Yersinia pestis sppA – Protease 4

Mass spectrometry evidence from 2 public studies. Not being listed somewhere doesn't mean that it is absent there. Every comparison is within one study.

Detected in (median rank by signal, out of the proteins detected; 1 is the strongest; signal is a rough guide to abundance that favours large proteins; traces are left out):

flea proventriculus (Yersinia pestis with Xenopsylla cheopis) | #290 of 1300 (1 study)
cultured cells | #330 of 1600 (1 study)

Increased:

hdfR deletion vs wild type, grown at 37 °C, in Yersinia pestis KIM10+ grown in LB broth at 37 °C to mid-exponential phase: 3.8x (n=5)